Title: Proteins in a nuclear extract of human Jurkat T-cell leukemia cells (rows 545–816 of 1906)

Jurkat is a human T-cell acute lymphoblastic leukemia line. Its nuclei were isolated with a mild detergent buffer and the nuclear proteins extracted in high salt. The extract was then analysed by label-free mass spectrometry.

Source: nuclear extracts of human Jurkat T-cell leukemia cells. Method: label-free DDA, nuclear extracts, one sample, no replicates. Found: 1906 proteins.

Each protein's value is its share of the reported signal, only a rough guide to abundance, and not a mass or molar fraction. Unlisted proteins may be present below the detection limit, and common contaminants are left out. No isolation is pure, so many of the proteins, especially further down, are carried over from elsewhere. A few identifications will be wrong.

545. SRP72 Signal recognition particle subunit SRP72 [O76094] | 0.025%, annotated in: cytoplasm and endoplasmic reticulum
546. ARGLU1 Arginine and glutamate-rich protein 1 [Q9NWB6] | 0.025%, annotated in: nucleus and chromosome
547. PQBP1 Polyglutamine-binding protein 1 [O60828] | 0.025%, annotated in: nucleus and cytoplasmic granule
548. SDHB Succinate dehydrogenase [ubiquinone] iron-sulfur subunit, mitochondrial [P21912] | 0.025%, annotated in: mitochondrion
549. KIF2A Kinesin-like protein KIF2A [O00139] | 0.025%, annotated in: cytoplasm and cytoskeleton
550. ANAPC7 Anaphase-promoting complex subunit 7 [Q9UJX3] | 0.025%, annotated in: cytoplasm and cytoskeleton
551. OGDH 2-oxoglutarate dehydrogenase complex component E1 [Q02218] | 0.025%, annotated in: mitochondrion and nucleus
552. MTHFD1 C-1-tetrahydrofolate synthase, cytoplasmic [P11586] | 0.025%, annotated in: cytoplasm
553. EXOSC4 Exosome complex component RRP41 [Q9NPD3] | 0.025%, annotated in: cytoplasm and nucleus
554. HELLS Lymphoid-specific helicase [Q9NRZ9] | 0.025%, annotated in: nucleus
555. RRP1 Ribosomal RNA processing protein 1 homolog A [P56182] | 0.025%, annotated in: nucleus and nucleolus
556. ELOA Elongin-A [Q14241] | 0.025%, annotated in: nucleus
557. RPL19 Large ribosomal subunit protein eL19 [P84098] | 0.024%, annotated in: cytoplasm
558. PCBP1 Poly(rC)-binding protein 1 [Q15365] | 0.024%, annotated in: nucleus and cytoplasm
559. PGAM5 Serine/threonine-protein phosphatase PGAM5, mitochondrial [Q96HS1] | 0.024%, annotated in: mitochondrion
560. QARS1 Glutamine--tRNA ligase [P47897] | 0.024%, annotated in: cytoplasm and cytosol
561. RPL8 Large ribosomal subunit protein uL2 [P62917] | 0.024%, annotated in: cytoplasm
562. PRRC2C Protein PRRC2C [Q9Y520] | 0.024%, annotated in: cytoplasm and stress granule
563. WDR82 WD repeat-containing protein 82 [Q6UXN9] | 0.024%, annotated in: nucleus and chromosome
564. RAB7A Ras-related protein Rab-7a [P51149] | 0.024%, annotated in: cytoplasmic vesicle and phagosome membrane
565. NBN Nibrin [O60934] | 0.024%, annotated in: nucleus and chromosome
566. ENAH Protein enabled homolog [Q8N8S7] | 0.024%, annotated in: cytoplasm and cytoskeleton
567. RPRD1B Regulation of nuclear pre-mRNA domain-containing protein 1B [Q9NQG5] | 0.024%, annotated in: nucleus
568. EPB41L2 Band 4.1-like protein 2 [O43491] | 0.024%, annotated in: cytoplasm and cytoskeleton
569. LARS1 Leucine--tRNA ligase, cytoplasmic [Q9P2J5] | 0.024%, annotated in: cytoplasm
570. VAPA Vesicle-associated membrane protein-associated protein A [Q9P0L0] | 0.024%, annotated in: endoplasmic reticulum and cell membrane
571. MRPS30 Large ribosomal subunit protein mL65 [Q9NP92] | 0.024%, annotated in: mitochondrion
572. CCT3 T-complex protein 1 subunit gamma [P49368] | 0.023%, annotated in: cytoplasm
573. RFC4 Replication factor C subunit 4 [P35249] | 0.023%, annotated in: nucleus
574. SPEN Msx2-interacting protein [Q96T58] | 0.023%, annotated in: nucleus
575. PDIA6 Protein disulfide-isomerase A6 [Q15084] | 0.023%, annotated in: endoplasmic reticulum and cell membrane
576. SSR4 Translocon-associated protein subunit delta [P51571] | 0.023%, annotated in: endoplasmic reticulum
577. FARSA Phenylalanine--tRNA ligase alpha subunit [Q9Y285] | 0.023%, annotated in: cytoplasm
578. RPL14 Large ribosomal subunit protein eL14 [P50914] | 0.023%, annotated in: cytoplasm
579. STRBP Spermatid perinuclear RNA-binding protein [Q96SI9] | 0.023%, annotated in: cytoplasm
580. RAE1 mRNA export factor RAE1 [P78406] | 0.023%, annotated in: cytoplasm and nucleus
581. STIP1 Stress-induced-phosphoprotein 1 [P31948] | 0.023%, annotated in: cytoplasm and nucleus
582. MORC2 ATPase MORC2 [Q9Y6X9] | 0.023%, annotated in: nucleus and cytoplasm
583. HSD17B10 3-hydroxyacyl-CoA dehydrogenase type-2 [Q99714] | 0.023%, annotated in: mitochondrion
584. PGAM1/PGAM2 Phosphoglycerate mutase 1 [P18669] | 0.023%
585. MRPL39 Large ribosomal subunit protein mL39 [Q9NYK5] | 0.023%, annotated in: mitochondrion
586. NOP58 Nucleolar protein 58 [Q9Y2X3] | 0.023%, annotated in: nucleus and nucleolus
587. EIF3J Eukaryotic translation initiation factor 3 subunit J [O75822] | 0.023%, annotated in: cytoplasm
588. RPS23 Small ribosomal subunit protein uS12 [P62266] | 0.023%, annotated in: cytoplasm and cytosol
589. NAP1L1 Nucleosome assembly protein 1-like 1 [P55209] | 0.023%, annotated in: nucleus and melanosome
590. G3BP2 Ras GTPase-activating protein-binding protein 2 [Q9UN86] | 0.022%, annotated in: cytoplasm and stress granule
591. CCT5 T-complex protein 1 subunit epsilon [P48643] | 0.022%, annotated in: cytoplasm and cytoskeleton
592. RPS28 Small ribosomal subunit protein eS28 [P62857] | 0.022%, annotated in: cytoplasm and cytosol
593. GTF2F1 General transcription factor IIF subunit 1 [P35269] | 0.022%, annotated in: nucleus
594. LARP1 La-related protein 1 [Q6PKG0] | 0.022%, annotated in: cytoplasm and cytoplasmic granule
595. AFDN Afadin [P55196] | 0.022%, annotated in: cell junction and adherens junction
596. MT-CO2 Cytochrome c oxidase subunit 2 [P00403] | 0.022%, annotated in: mitochondrion
597. SMARCE1 SWI/SNF-related matrix-associated actin-dependent regulator of chromatin subfamily E member 1 [Q969G3] | 0.022%, annotated in: nucleus
598. MARS1 Methionine--tRNA ligase, cytoplasmic [P56192] | 0.022%, annotated in: cytoplasm and cytosol
599. SLTM SAFB-like transcription modulator [Q9NWH9] | 0.022%, annotated in: nucleus
600. PPP1CC Serine/threonine-protein phosphatase PP1-gamma catalytic subunit [P36873] | 0.022%, annotated in: cytoplasm and nucleus
601. WTAP Pre-mRNA-splicing regulator WTAP [Q15007] | 0.022%, annotated in: nucleus and nucleoplasm
602. SUMO1/SUMO1P1 Small ubiquitin-related modifier 1 [P63165] | 0.022%, annotated in: nucleus and cytoplasm
603. THOC5 THO complex subunit 5 [Q13769] | 0.021%, annotated in: nucleus and cytoplasm
604. CTBP1 C-terminal-binding protein 1 [Q13363] | 0.021%, annotated in: cytoplasm and nucleus
605. SLC3A2 Amino acid transporter heavy chain SLC3A2 [P08195] | 0.021%, annotated in: apical cell membrane and cell membrane
606. GNB1 Guanine nucleotide-binding protein G(I)/G(S)/G(T) subunit beta-1 [P62873] | 0.021%
607. RALY RNA-binding protein Raly [Q9UKM9] | 0.021%, annotated in: nucleus
608. MRPL15 Large ribosomal subunit protein uL15m [Q9P015] | 0.021%, annotated in: mitochondrion
609. LSM8 U6 snRNA-associated Sm-like protein LSm8 [O95777] | 0.021%, annotated in: nucleus
610. BRD3 Bromodomain-containing protein 3 [Q15059] | 0.021%, annotated in: nucleus and chromosome
611. ZC3H14 Zinc finger CCCH domain-containing protein 14 [Q6PJT7] | 0.021%, annotated in: nucleus and cytoplasm
612. SYNE1 Nesprin-1 [Q8NF91] | 0.021%, annotated in: nucleus and cytoplasm
613. PDCD6 Programmed cell death protein 6 [O75340] | 0.021%, annotated in: endoplasmic reticulum and cytoplasmic vesicle
614. CAND1 Cullin-associated NEDD8-dissociated protein 1 [Q86VP6] | 0.021%, annotated in: cytoplasm and nucleus
615. FKBP4 Peptidyl-prolyl cis-trans isomerase FKBP4 [Q02790] | 0.021%, annotated in: cytoplasm and cytosol
616. NDUFS3 NADH dehydrogenase [ubiquinone] iron-sulfur protein 3, mitochondrial [O75489] | 0.021%, annotated in: mitochondrion
617. RPS26/RPS26P11 Small ribosomal subunit protein eS26 [P62854] | 0.021%, annotated in: cytoplasm and cytosol
618. KDM1A Lysine-specific histone demethylase 1A [O60341] | 0.021%, annotated in: nucleus and chromosome
619. RNF2 E3 ubiquitin-protein ligase RING2 [Q99496] | 0.021%, annotated in: nucleus and cytoplasm
620. SYMPK Symplekin [Q92797] | 0.02%, annotated in: cytoplasm and cytoskeleton
621. BSG Basigin [P35613] | 0.02%, annotated in: melanosome and cell membrane
622. GNL3L Guanine nucleotide-binding protein-like 3-like protein [Q9NVN8] | 0.02%, annotated in: nucleus and nucleolus
623. RANGAP1 Ran GTPase-activating protein 1 [P46060] | 0.02%, annotated in: cytoplasm and nucleus
624. AP2B1 AP-2 complex subunit beta [P63010] | 0.02%, annotated in: cell membrane and membrane
625. RIF1 Telomere-associated protein RIF1 [Q5UIP0] | 0.02%, annotated in: nucleus and chromosome
626. SF3B4 Splicing factor 3B subunit 4 [Q15427] | 0.02%, annotated in: nucleus
627. EDF1 Endothelial differentiation-related factor 1 [O60869] | 0.02%, annotated in: cytoplasm and nucleus
628. TAGLN2 Transgelin-2 [P37802] | 0.02%
629. VIRMA Protein virilizer homolog [Q69YN4] | 0.02%, annotated in: nucleus and nucleoplasm
630. UCHL1 Ubiquitin carboxyl-terminal hydrolase isozyme L1 [P09936] | 0.02%, annotated in: cytoplasm and endoplasmic reticulum
631. PAF1 RNA polymerase II-associated factor 1 homolog [Q8N7H5] | 0.02%, annotated in: nucleus
632. EXOSC3 Exosome complex component RRP40 [Q9NQT5] | 0.02%, annotated in: cytoplasm and nucleus
633. P4HB Protein disulfide-isomerase [P07237] | 0.02%, annotated in: endoplasmic reticulum and melanosome
634. SCAF4 SR-related and CTD-associated factor 4 [O95104] | 0.02%, annotated in: nucleus
635. GTPBP4 GTP-binding protein 4 [Q9BZE4] | 0.02%, annotated in: nucleus and nucleolus
636. POLR1C DNA-directed RNA polymerases I and III subunit RPAC1 [O15160] | 0.02%, annotated in: nucleus and nucleolus
637. RAB5C Ras-related protein Rab-5C [P51148] | 0.019%, annotated in: cell membrane and early endosome membrane
638. CYB5R3 NADH-cytochrome b5 reductase 3 [P00387] | 0.019%, annotated in: endoplasmic reticulum and mitochondrion
639. LMAN1 Protein ERGIC-53 [P49257] | 0.019%, annotated in: endoplasmic reticulum and Golgi
640. FKBP3 Peptidyl-prolyl cis-trans isomerase FKBP3 [Q00688] | 0.019%, annotated in: nucleus
641. UQCRFS1/UQCRFS1P1 Cytochrome b-c1 complex subunit Rieske, mitochondrial [P47985] | 0.019%, annotated in: mitochondrion
642. GTF3C4 General transcription factor 3C polypeptide 4 [Q9UKN8] | 0.019%, annotated in: nucleus
643. MFAP1 Microfibrillar-associated protein 1 [P55081] | 0.019%, annotated in: nucleus
644. SCML2 Sex comb on midleg-like protein 2 [Q9UQR0] | 0.019%, annotated in: nucleus
645. MYH9 Myosin-9 [P35579] | 0.019%, annotated in: cytoplasm and cytoskeleton
646. DHX30 ATP-dependent RNA helicase DHX30 [Q7L2E3] | 0.019%, annotated in: cytoplasm and mitochondrion
647. RANBP1 Ran-specific GTPase-activating protein [P43487] | 0.019%
648. ATP5PD ATP synthase peripheral stalk subunit d, mitochondrial [O75947] | 0.019%, annotated in: mitochondrion
649. HNRNPH2 Heterogeneous nuclear ribonucleoprotein H2 [P55795] | 0.019%, annotated in: nucleus and nucleoplasm
650. TMED10 Transmembrane emp24 domain-containing protein 10 [P49755] | 0.019%, annotated in: endoplasmic reticulum and Golgi
651. CLPX ATP-dependent clpX-like chaperone, mitochondrial [O76031] | 0.019%, annotated in: mitochondrion
652. MRPS2 Small ribosomal subunit protein uS2m [Q9Y399] | 0.019%, annotated in: mitochondrion
653. CPSF3 Cleavage and polyadenylation specificity factor subunit 3 [Q9UKF6] | 0.019%, annotated in: nucleus
654. RPA2 Replication protein A 32 kDa subunit [P15927] | 0.019%, annotated in: nucleus and pml body
655. ARL6IP4 ADP-ribosylation factor-like protein 6-interacting protein 4 [Q66PJ3] | 0.019%, annotated in: nucleus and nucleolus
656. VPS35 Vacuolar protein sorting-associated protein 35 [Q96QK1] | 0.019%, annotated in: cytoplasm and membrane
657. MRPS31 Small ribosomal subunit protein mS31 [Q92665] | 0.019%, annotated in: mitochondrion
658. SRPK1 SRSF protein kinase 1 [Q96SB4] | 0.019%, annotated in: cytoplasm and nucleus
659. SRP54 Signal recognition particle subunit SRP54 [P61011] | 0.019%, annotated in: nucleus and cytoplasm
660. RPL29 Large ribosomal subunit protein eL29 [P47914] | 0.019%, annotated in: cytoplasm
661. ZNF638 Zinc finger protein 638 [Q14966] | 0.019%, annotated in: nucleus
662. NDUFA9 NADH dehydrogenase [ubiquinone] 1 alpha subcomplex subunit 9, mitochondrial [Q16795] | 0.019%, annotated in: mitochondrion
663. ALKBH5 RNA demethylase ALKBH5 [Q6P6C2] | 0.018%, annotated in: nucleus
664. SLC25A4 ADP/ATP translocase 1 [P12235] | 0.018%, annotated in: mitochondrion and membrane
665. CPSF7 Cleavage and polyadenylation specificity factor subunit 7 [Q8N684] | 0.018%, annotated in: nucleus and cytoplasm
666. MRPS23 Small ribosomal subunit protein mS23 [Q9Y3D9] | 0.018%, annotated in: mitochondrion
667. HP1BP3 Heterochromatin protein 1-binding protein 3 [Q5SSJ5] | 0.018%, annotated in: nucleus and chromosome
668. RPL21 Large ribosomal subunit protein eL21 [P46778] | 0.018%, annotated in: cytoplasm and cytosol
669. PIN1 Peptidyl-prolyl cis-trans isomerase NIMA-interacting 1 [Q13526] | 0.018%, annotated in: nucleus and cytoplasm
670. RAVER1 Ribonucleoprotein PTB-binding 1 [Q8IY67] | 0.018%, annotated in: nucleus and cytoplasm
671. MRPS34 Small ribosomal subunit protein mS34 [P82930] | 0.018%, annotated in: mitochondrion
672. KPNA3 Importin subunit alpha-4 [O00505] | 0.018%, annotated in: cytoplasm and nucleus
673. MRPS7 Small ribosomal subunit protein uS7m [Q9Y2R9] | 0.018%, annotated in: mitochondrion
674. LBR Delta(14)-sterol reductase LBR [Q14739] | 0.018%, annotated in: nucleus and endoplasmic reticulum
675. DDX41 Probable ATP-dependent RNA helicase DDX41 [Q9UJV9] | 0.018%, annotated in: nucleus and cytoplasm
676. HADHA Trifunctional enzyme subunit alpha, mitochondrial [P40939] | 0.018%, annotated in: mitochondrion
677. POLR2H DNA-directed RNA polymerases I, II, and III subunit RPABC3 [P52434] | 0.018%, annotated in: nucleus and nucleolus
678. AK2 Adenylate kinase 2, mitochondrial [P54819] | 0.018%, annotated in: mitochondrion
679. GNL2 Nucleolar GTP-binding protein 2 [Q13823] | 0.018%, annotated in: nucleus and nucleolus
680. HSPA4 Heat shock 70 kDa protein 4 [P34932] | 0.018%, annotated in: cytoplasm
681. LSM2 U6 snRNA-associated Sm-like protein LSm2 [Q9Y333] | 0.018%, annotated in: nucleus
682. INTS3 Integrator complex subunit 3 [Q68E01] | 0.018%, annotated in: nucleus and cytoplasm
683. RPL38 Large ribosomal subunit protein eL38 [P63173] | 0.018%, annotated in: cytoplasm
684. GTF3C5 General transcription factor 3C polypeptide 5 [Q9Y5Q8] | 0.018%, annotated in: nucleus
685. RFC2 Replication factor C subunit 2 [P35250] | 0.018%, annotated in: nucleus
686. FBLL1 RNA 2'-O-methyltransferase FBLL1 [A6NHQ2] | 0.018%, annotated in: nucleus and nucleolus
687. DKC1 H/ACA ribonucleoprotein complex subunit DKC1 [O60832] | 0.018%, annotated in: nucleus and nucleolus
688. ZC3H11A Zinc finger CCCH domain-containing protein 11A [O75152] | 0.018%, annotated in: nucleus
689. MRPS22 Small ribosomal subunit protein mS22 [P82650] | 0.018%, annotated in: mitochondrion
690. UPF1 Regulator of nonsense transcripts 1 [Q92900] | 0.018%, annotated in: cytoplasm and p-body
691. PBRM1 Protein polybromo-1 [Q86U86] | 0.018%, annotated in: nucleus
692. YWHAG 14-3-3 protein gamma [P61981] | 0.018%, annotated in: cytoplasm and cytosol
693. TOMM22 Mitochondrial import receptor subunit TOM22 homolog [Q9NS69] | 0.018%, annotated in: mitochondrion
694. TUBG1/TUBG2 Tubulin gamma-1 chain [P23258] | 0.017%, annotated in: cytoplasm and cytoskeleton
695. RNF40 E3 ubiquitin-protein ligase BRE1B [O75150] | 0.017%, annotated in: nucleus
696. PES1 Pescadillo homolog [O00541] | 0.017%, annotated in: nucleus and nucleolus
697. RPL18A Large ribosomal subunit protein eL20 [Q02543] | 0.017%, annotated in: cytoplasm
698. CHTOP Chromatin target of PRMT1 protein [Q9Y3Y2] | 0.017%, annotated in: nucleus and nucleolus
699. SFSWAP Splicing factor, suppressor of white-apricot homolog [Q12872] | 0.017%, annotated in: nucleus
700. AP2A2 AP-2 complex subunit alpha-2 [O94973] | 0.017%, annotated in: cell membrane and membrane
701. ETF1 Eukaryotic peptide chain release factor subunit 1 [P62495] | 0.017%, annotated in: cytoplasm
702. PAK4 Serine/threonine-protein kinase PAK 4 [O96013] | 0.017%, annotated in: cytoplasm
703. TFRC Transferrin receptor protein 1 [P02786] | 0.017%, annotated in: cell membrane and melanosome
704. PDLIM1 PDZ and LIM domain protein 1 [O00151] | 0.017%, annotated in: cytoplasm and cytoskeleton
705. TRRAP Transformation/transcription domain-associated protein [Q9Y4A5] | 0.017%, annotated in: nucleus
706. FAM98B Protein FAM98B [Q52LJ0] | 0.017%, annotated in: nucleus and cytoplasm
707. CYB5B Cytochrome b5 type B [O43169] | 0.017%, annotated in: mitochondrion
708. SEC22B Vesicle-trafficking protein SEC22b [O75396] | 0.017%, annotated in: endoplasmic reticulum and Golgi
709. DNAJA1 DnaJ homolog subfamily A member 1 [P31689] | 0.017%, annotated in: membrane and cytoplasm
710. HDAC1 Histone deacetylase 1 [Q13547] | 0.017%, annotated in: nucleus
711. LMAN2 Vesicular integral-membrane protein VIP36 [Q12907] | 0.017%, annotated in: endoplasmic reticulum and Golgi
712. AQR RNA helicase aquarius [O60306] | 0.017%, annotated in: nucleus and nucleoplasm
713. NCBP1 Nuclear cap-binding protein subunit 1 [Q09161] | 0.017%, annotated in: nucleus and cytoplasm
714. PLS3/PLS1 Plastin-3 [P13797] | 0.017%, annotated in: cytoplasm
715. ERLIN2 Erlin-2 [O94905] | 0.017%, annotated in: endoplasmic reticulum
716. UTP18 U3 small nucleolar RNA-associated protein 18 homolog [Q9Y5J1] | 0.017%, annotated in: nucleus and nucleolus
717. RBM33 RNA-binding protein 33 [Q96EV2] | 0.017%, annotated in: nucleus and cytoplasm
718. TKT Transketolase [P29401] | 0.017%
719. PCF11 Pre-mRNA cleavage complex 2 protein Pcf11 [O94913] | 0.017%, annotated in: nucleus
720. RECQL ATP-dependent DNA helicase Q1 [P46063] | 0.017%, annotated in: nucleus
721. HLA-A/HLA-H HLA class I histocompatibility antigen, A alpha chain [P04439] | 0.017%, annotated in: cell membrane and endoplasmic reticulum
722. TOE1 Target of EGR1 protein 1 [Q96GM8] | 0.016%, annotated in: nucleus and nucleolus
723. LEO1 RNA polymerase-associated protein LEO1 [Q8WVC0] | 0.016%, annotated in: nucleus
724. IWS1 Protein IWS1 homolog [Q96ST2] | 0.016%, annotated in: nucleus
725. MRPS35 Small ribosomal subunit protein mS35 [P82673] | 0.016%, annotated in: mitochondrion
726. SART3 Spliceosome associated factor 3, U4/U6 recycling protein [Q15020] | 0.016%, annotated in: nucleus and nucleoplasm
727. MRPL4 Large ribosomal subunit protein uL4m [Q9BYD3] | 0.016%, annotated in: mitochondrion
728. PRDX2 Peroxiredoxin-2 [P32119] | 0.016%, annotated in: cytoplasm
729. CWC15 Spliceosome-associated protein CWC15 homolog [Q9P013] | 0.016%, annotated in: nucleus
730. PNP Purine nucleoside phosphorylase [P00491] | 0.016%, annotated in: cytoplasm
731. GANAB Neutral alpha-glucosidase AB [Q14697] | 0.016%, annotated in: endoplasmic reticulum and Golgi
732. SLC25A11 Mitochondrial 2-oxoglutarate/malate carrier protein [Q02978] | 0.016%, annotated in: mitochondrion
733. CDKN2AIP CDKN2A-interacting protein [Q9NXV6] | 0.016%, annotated in: nucleus and nucleoplasm
734. PRDX6 Peroxiredoxin-6 [P30041] | 0.016%, annotated in: cytoplasm and lysosome
735. MTA1 Metastasis-associated protein MTA1 [Q13330] | 0.016%, annotated in: nucleus and cytoplasm
736. ACTR3 Actin-related protein 3 [P61158] | 0.016%, annotated in: cytoplasm and cytoskeleton
737. SMARCD1 SWI/SNF-related matrix-associated actin-dependent regulator of chromatin subfamily D member 1 [Q96GM5] | 0.016%, annotated in: nucleus
738. AFG3L2 Mitochondrial inner membrane m-AAA protease component AFG3L2 [Q9Y4W6] | 0.016%, annotated in: mitochondrion
739. AIMP1 Aminoacyl tRNA synthase complex-interacting multifunctional protein 1 [Q12904] | 0.015%, annotated in: nucleus and cytoplasm
740. ATP5MG ATP synthase F(0) complex subunit g, mitochondrial [O75964] | 0.015%, annotated in: mitochondrion
741. RPL28 Large ribosomal subunit protein eL28 [P46779] | 0.015%, annotated in: cytoplasm
742. PEBP1 Phosphatidylethanolamine-binding protein 1 [P30086] | 0.015%, annotated in: cytoplasm
743. ATP6V1A V-type proton ATPase catalytic subunit A [P38606] | 0.015%, annotated in: cytoplasm and cytosol
744. CCT7 T-complex protein 1 subunit eta [Q99832] | 0.015%, annotated in: cytoplasm
745. PSMA1 Proteasome subunit alpha type-1 [P25786] | 0.015%, annotated in: cytoplasm and nucleus
746. MRPL37 Large ribosomal subunit protein mL37 [Q9BZE1] | 0.015%, annotated in: mitochondrion
747. RPS24 Small ribosomal subunit protein eS24 [P62847] | 0.015%, annotated in: cytoplasm and nucleus
748. MRPL45 Large ribosomal subunit protein mL45 [Q9BRJ2] | 0.015%, annotated in: mitochondrion
749. LETM1 Mitochondrial proton/calcium exchanger protein [O95202] | 0.015%, annotated in: mitochondrion
750. PICALM Phosphatidylinositol-binding clathrin assembly protein [Q13492] | 0.015%, annotated in: cell membrane and membrane
751. PPIF Peptidyl-prolyl cis-trans isomerase F, mitochondrial [P30405] | 0.015%, annotated in: mitochondrion
752. DNM2 Dynamin-2 [P50570] | 0.015%, annotated in: cytoplasm and cytoskeleton
753. VARS1 Valine--tRNA ligase [P26640] | 0.015%
754. NNT NAD(P) transhydrogenase, mitochondrial [Q13423] | 0.015%, annotated in: mitochondrion
755. SNW1 SNW domain-containing protein 1 [Q13573] | 0.015%, annotated in: nucleus
756. POLRMT DNA-directed RNA polymerase, mitochondrial [O00411] | 0.015%, annotated in: mitochondrion
757. STT3A Dolichyl-diphosphooligosaccharide--protein glycosyltransferase subunit STT3A [P46977] | 0.015%, annotated in: endoplasmic reticulum
758. RAB6A/RAB6B Ras-related protein Rab-6A [P20340] | 0.015%, annotated in: Golgi and cytoplasmic vesicle
759. CAPZA1 F-actin-capping protein subunit alpha-1 [P52907] | 0.015%, annotated in: cytoplasm and cytoskeleton
760. MRPS28 Small ribosomal subunit protein bS1m [Q9Y2Q9] | 0.015%, annotated in: mitochondrion
761. PRKAR2A cAMP-dependent protein kinase type II-alpha regulatory subunit [P13861] | 0.015%, annotated in: cytoplasm and cell membrane
762. RPL13A Large ribosomal subunit protein uL13 [P40429] | 0.015%, annotated in: cytoplasm
763. RAD21 Double-strand-break repair protein rad21 homolog [O60216] | 0.015%, annotated in: nucleus and chromosome
764. DHX37 Probable ATP-dependent RNA helicase DHX37 [Q8IY37] | 0.015%, annotated in: nucleus and nucleolus
765. HINT1 Adenosine 5'-monophosphoramidase HINT1 [P49773] | 0.015%, annotated in: cytoplasm and nucleus
766. AKAP8 A-kinase anchor protein 8 [O43823] | 0.015%, annotated in: nucleus and nucleolus
767. HMGA1 High mobility group protein HMG-I/HMG-Y [P17096] | 0.015%, annotated in: nucleus and chromosome
768. BPTF Nucleosome-remodeling factor subunit BPTF [Q12830] | 0.015%, annotated in: cytoplasm and nucleus
769. SNU13 NHP2-like protein 1 [P55769] | 0.014%, annotated in: nucleus and nucleolus
770. PSMD11 26S proteasome non-ATPase regulatory subunit 11 [O00231] | 0.014%, annotated in: nucleus and cytoplasm
771. RPA1 Replication protein A 70 kDa DNA-binding subunit [P27694] | 0.014%, annotated in: nucleus and pml body
772. KIF23 Kinesin-like protein KIF23 [Q02241] | 0.014%, annotated in: nucleus and cytoplasm
773. FAU Ubiquitin-like FUBI-ribosomal protein eS30 fusion protein [P62861] | 0.014%, annotated in: cytoplasm and nucleus
774. SCAF11 Protein SCAF11 [Q99590] | 0.014%, annotated in: nucleus
775. APEX1 DNA repair nuclease/redox regulator APEX1 [P27695] | 0.014%, annotated in: nucleus and nucleolus
776. CYC1 Cytochrome c1, heme protein, mitochondrial [P08574] | 0.014%, annotated in: mitochondrion
777. CRNKL1 Crooked neck-like protein 1 [Q9BZJ0] | 0.014%, annotated in: nucleus
778. PSMA7/PSMA8 Proteasome subunit alpha type-7 [O14818] | 0.014%, annotated in: cytoplasm and nucleus
779. HSPE1 10 kDa heat shock protein, mitochondrial [P61604] | 0.014%, annotated in: mitochondrion
780. IPO5 Importin-5 [O00410] | 0.014%, annotated in: cytoplasm and nucleus
781. SSB Lupus La protein [P05455] | 0.014%, annotated in: nucleus
782. MRTO4 mRNA turnover protein 4 homolog [Q9UKD2] | 0.014%, annotated in: nucleus and nucleolus
783. ERH Enhancer of rudimentary homolog [P84090] | 0.014%, annotated in: nucleus
784. POLR1E DNA-directed RNA polymerase I subunit RPA49 [Q9GZS1] | 0.014%, annotated in: nucleus and nucleolus
785. CKAP2 Cytoskeleton-associated protein 2 [Q8WWK9] | 0.014%, annotated in: cytoplasm and cytoskeleton
786. PHF3 PHD finger protein 3 [Q92576] | 0.014%
787. PPWD1 Peptidylprolyl isomerase domain and WD repeat-containing protein 1 [Q96BP3] | 0.014%, annotated in: nucleus
788. CNP 2',3'-cyclic-nucleotide 3'-phosphodiesterase [P09543] | 0.014%, annotated in: membrane and melanosome
789. LSM14A Protein LSM14 homolog A [Q8ND56] | 0.014%, annotated in: cytoplasm and p-body
790. BAG2 BAG family molecular chaperone regulator 2 [O95816] | 0.014%
791. ATAD1 Outer mitochondrial transmembrane helix translocase [Q8NBU5] | 0.014%, annotated in: mitochondrion and peroxisome
792. PYCR2 Pyrroline-5-carboxylate reductase 2 [Q96C36] | 0.014%, annotated in: cytoplasm and mitochondrion
793. GTF3C1 General transcription factor 3C polypeptide 1 [Q12789] | 0.014%, annotated in: nucleus
794. HM13 Signal peptide peptidase [Q8TCT9] | 0.014%, annotated in: endoplasmic reticulum and membrane
795. EDC4 Enhancer of mRNA-decapping protein 4 [Q6P2E9] | 0.014%, annotated in: cytoplasm and p-body
796. SF3B5 Splicing factor 3B subunit 5 [Q9BWJ5] | 0.014%, annotated in: nucleus
797. EIF3G Eukaryotic translation initiation factor 3 subunit G [O75821] | 0.014%, annotated in: cytoplasm and nucleus
798. MRPL3 Large ribosomal subunit protein uL3m [P09001] | 0.014%, annotated in: mitochondrion
799. SCRIB Protein scribble homolog [Q14160] | 0.014%, annotated in: cell membrane and cell junction
800. UFD1 Ubiquitin recognition factor in ER-associated degradation protein 1 [Q92890] | 0.014%, annotated in: nucleus and cytoplasm
801. TSR1 Pre-rRNA-processing protein TSR1 homolog [Q2NL82] | 0.014%, annotated in: nucleus and nucleolus
802. C1QBP Complement component 1 Q subcomponent-binding protein, mitochondrial [Q07021] | 0.013%, annotated in: mitochondrion and nucleus
803. TRAP1 Heat shock protein 75 kDa, mitochondrial [Q12931] | 0.013%, annotated in: mitochondrion
804. YME1L1 ATP-dependent zinc metalloprotease YME1L1 [Q96TA2] | 0.013%, annotated in: mitochondrion
805. TECR Very-long-chain enoyl-CoA reductase [Q9NZ01] | 0.013%, annotated in: endoplasmic reticulum
806. RAB2A/RAB2B Ras-related protein Rab-2A [P61019] | 0.013%, annotated in: endoplasmic reticulum and melanosome
807. SLC1A5 Neutral amino acid transporter B(0) [Q15758] | 0.013%, annotated in: cell membrane and melanosome
808. YBX3 Y-box-binding protein 3 [P16989] | 0.013%, annotated in: cytoplasm and nucleus
809. GRWD1 Glutamate-rich WD repeat-containing protein 1 [Q9BQ67] | 0.013%, annotated in: nucleus and nucleolus
810. MARCKSL1 MARCKS-related protein [P49006] | 0.013%, annotated in: cytoplasm and cytoskeleton
811. POLR1G DNA-directed RNA polymerase I subunit RPA34 [O15446] | 0.013%, annotated in: nucleus and nucleolus
812. ANAPC1 Anaphase-promoting complex subunit 1 [Q9H1A4] | 0.013%
813. DBN1 Drebrin [Q16643] | 0.013%, annotated in: cytoplasm and cell projection
814. HADHB Trifunctional enzyme subunit beta, mitochondrial [P55084] | 0.013%, annotated in: mitochondrion and endoplasmic reticulum
815. PAXBP1 PAX3- and PAX7-binding protein 1 [Q9Y5B6] | 0.013%, annotated in: nucleus
816. ARCN1 Coatomer subunit delta [P48444] | 0.013%, annotated in: cytoplasm and Golgi